Mus musculus Atg9a – Autophagy-related protein 9A [Q68FE2]

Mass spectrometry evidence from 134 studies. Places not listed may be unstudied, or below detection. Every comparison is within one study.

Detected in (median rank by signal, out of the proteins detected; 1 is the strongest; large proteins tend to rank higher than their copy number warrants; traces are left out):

- primary neurons [#970 of 9200 (1 study)]
- MIN6 cells [#1200 of 8300 (1 study)]
- cortex [#2000 of 6700 (1 study)]
- hippocampal neurons [#2300 of 8000 (1 study)]
- cerebral cortex [#2200 of 6700 (6 studies, 1800 to 2300)]
- reticulocytes [#1400 of 2500 (1 study)]
- striatum [#2700 of 7800 (3 studies, 2100 to 2800)]
- thalamus [#2900 of 8800 (1 study)]
- prefrontal cortex [#2600 of 6200 (3 studies, 2400 to 3000)]
- midbrain [#2400 of 5100 (1 study)]
- hippocampus [#2600 of 5800 (15 studies, middle half 2500 to 2900)]
- cardiac outflow tract [#2800 of 6200 (1 study)]
- dentate gyrus [#2500 of 4700 (1 study)]
- mini-oocytes [#2900 of 6000 (1 study)]
- cerebellum [#3200 of 6900 (3 studies, 3000 to 4700)]
- brain [#3100 of 6300 (22 studies, middle half 2800 to 3600)]
- late 2-cell embryo [#2800 of 5200 (2 studies, 2200 to 3400)]
- late 1-cell embryo [#2900 of 5200 (2 studies, 2200 to 3600)]
- olfactory bulb [#2400 of 3600 (1 study)]
- corpus callosum [#2900 of 5100 (2 studies, 2100 to 3700)]
- brain endothelial cells [#3500 of 7200 (1 study)]
- heart left ventricle [#2900 of 5000 (1 study)]
- full-grown oocytes [#2700 of 4200 (1 study)]
- MII oocytes [#3100 of 5200 (2 studies, 2600 to 3500)]
- heart [#3100 of 5300 (4 studies, 2500 to 4100)]
- quadriceps muscle [#2900 of 4700 (2 studies, 2700 to 3100)]
- hypothalamus [#3600 of 7100 (3 studies, 3400 to 4100)]
- glomeruli [#4300 of 9700 (1 study)]
- gonadal white adipocytes [#3800 of 7600 (1 study)]
- kidney [#4000 of 8200 (2 studies, 3400 to 4500)]
- mast cells [#3600 of 6600 (1 study)]
- bone marrow inflammatory monocytes [#3600 of 6700 (1 study)]
- blood myeloid cells [#3600 of 6000 (1 study)]
- NIH-3T3 cells [#3800 of 6800 (1 study)]
- nucleus accumbens [#3400 of 5400 (1 study)]
- glomerulus [#3700 of 6300 (1 study)]
- bone marrow-derived macrophages [#3900 of 7000 (2 studies, 3500 to 4400)]
- hepatoma cells [#4400 of 8600 (1 study)]
- soleus muscle [#3400 of 5100 (2 studies, 3300 to 3600)]
- liver [#4200 of 7200 (15 studies, middle half 3600 to 4500)]
- cortical neurons [#4400 of 7700 (2 studies, 4200 to 4500)]
- Th17 cells [#3900 of 6000 (1 study)]
- blood progenitor cells [#4600 of 8300 (1 study)]
- kidney glomerulus [#4700 of 8800 (1 study)]
- kidney tubules [#4000 of 6100 (2 studies, 3900 to 4100)]
- skeletal muscle [#4200 of 6500 (3 studies, 3200 to 4300)]
- ileum [#4100 of 6100 (1 study)]
- ML-1 cells [#4400 of 7000 (1 study)]
- Th2 cells [#4400 of 7100 (1 study)]
- hepatocytes [#4500 of 7100 (2 studies, 4300 to 4800)]
- Neuro-2a cells [#4600 of 7200 (2 studies, 4500 to 4600)]
- proximal colon [#4200 of 5900 (1 study)]
- forebrain [#4700 of 7600 (1 study)]
- peritoneal macrophages [#4500 of 6800 (1 study)]
- lung [#4900 of 7900 (3 studies, 3200 to 5400)]
- IMG microglial cells [#4800 of 7300 (1 study)]
- retina [#5000 of 7700 (1 study)]
- podocytes [#5100 of 7400 (1 study)]
- pancreas [#5400 of 7900 (1 study)]
- embryonic fibroblasts [#5900 of 8800 (1 study)]

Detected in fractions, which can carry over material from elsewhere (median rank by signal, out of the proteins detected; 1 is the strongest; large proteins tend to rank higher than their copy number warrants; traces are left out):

- brain, extracellular vesicles [#650 of 3700 (1 study)]
- cerebral cortex, synaptoneurosomes [#2000 of 8600 (1 study)]

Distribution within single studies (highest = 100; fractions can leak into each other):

- blastocyst 100, morula 54, late 1-cell embryo 44, 8-cell embryo 41, down to MII oocytes 31
- brain 100, liver 65, kidney 57
- heart 100, brain 89, skeletal muscle 71, bone marrow 38, down to spleen 25
- dorsal spinal cord 100

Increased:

- TLR9 ligand added vs none, in wild-type B cells stimulated with anti-IgM and anti-CD40, in splenic CD23+ B cells from mice, purified and stimulated in vitro: 2.1x (n=4)
- TLR9 ligand added vs none, in Rock1 knockout B cells stimulated with anti-IgM and anti-CD40, in splenic CD23+ B cells from mice, purified and stimulated in vitro: 2x (n=4)
- GATA-2 -77 enhancer mutant vs wild type, in FACS-sorted blood progenitor cells from mice: 2.4x (n=3)
- APP transgenic vs wild type, both vehicle-treated, in cortical membrane fraction of female B6C3F1/J mice, reconstituted in peptidiscs: 2x (n=3)
- day 4 neutrophils vs day 0 progenitors, control cells, in neutrophils differentiated from mouse Hoxb8 cells for 4 days vs mouse Hoxb8 cell-derived progenitors, before differentiation: quantified only in d4 control (n=3)
- 4 weeks vs 1 week of age, in kidney of C57BL/6J mice: 1.8x (n=10)
- day 21 vs day 7 of osteogenic differentiation, in matrix vesicles isolated from extracellular matrix of MC3T3-E1 mouse osteoblast cultures: 1.7x (n=3)
- APP NL-G-F knock-in vs wild type, 12 months old, in CD11b-positive microglia isolated from cerebrum of mice: quantified only in APP-KI 12 mo (n=3)
- postnatal day 5 vs day 2, in oocytes isolated from mouse ovaries: 2.6x (n=6)
- beta-cell Vps41 knockout vs floxed control, in pancreatic islets of female mice: 2.3x (n=3)

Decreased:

- Emc3 knockout vs floxed control, in brown adipose tissue of mice: 2.8x (n=3)
- day 3 vs day 0 of reprogramming, CYLD-deficient, in mouse embryonic fibroblasts and early iPSC colonies during reprogramming with Yamanaka factors: 2.4x (n=3)
- liver-specific Lonp1 knockout vs wild type, in liver of mice: 1.7x (n=3)
- Ndufs4 knockout vs non-targeting control, in allograft tumors of mouse melanoma cells grown in C57BL/6 mice: 1.3x (n=4)

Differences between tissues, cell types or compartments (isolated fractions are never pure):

- dorsal spinal cord vs dorsal root ganglia, in Mus musculus: quantified only in Spinal cord (n=6)
- kidney vs brain, in Mus musculus: 1.8x lower (n=2)
- liver vs brain, in Mus musculus: 1.6x lower (n=2)

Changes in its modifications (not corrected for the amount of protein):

- S14 phosphorylation (Q68FE2): insulin stimulation vs no insulin, both untreated, in 3T3-L1 adipocytes differentiated in culture from fibroblasts: 1.8x lower (n=4)
- S14 phosphorylation (Q68FE2): TNF vs untreated, both insulin-stimulated, in mouse 3T3-L1 adipocytes differentiated in culture: 4.4x lower (n=4)
- S14 phosphorylation (Q68FE2): human ULK1 re-expression vs vector control, both starved in HBSS, in ULK1/ULK2 double knockout mouse embryonic fibroblasts: 4.6x higher (n=5)
- S18 phosphorylation (Q68FE2): human ULK1 re-expression vs vector control, both starved in HBSS, in ULK1/ULK2 double knockout mouse embryonic fibroblasts: 2.6x lower (n=5)
- S18 phosphorylation (Q68FE2): long-acting glucagon analogue vs vehicle, chow diet, in liver of mice: 1.8x lower (n=4)
- S654 phosphorylation (Q68FE2): Ybx1 shRNA knockdown vs non-targeting shRNA, in mouse Ba/F3 pro-B cells expressing JAK2 V617F: 2.2x higher (n=4)
- S761 phosphorylation (Q68FE2): ruxolitinib and EPO vs EPO alone, wild-type JAK2, in mouse Ba/F3 pro-B cells expressing JAK2: 3x lower (n=4)
- S761 phosphorylation (Q68FE2): TrkC D240A;D242A knock-in vs wild type, in cortex of 4-6 week-old mice: 1.3x lower (n=4)
- S828 phosphorylation (Q68FE2): EPO vs untreated, wild-type JAK2, in mouse Ba/F3 pro-B cells expressing JAK2: 1.6x lower (n=4)
- S828 phosphorylation (Q68FE2): ruxolitinib and EPO vs EPO alone, wild-type JAK2, in mouse Ba/F3 pro-B cells expressing JAK2: 1.7x higher (n=4)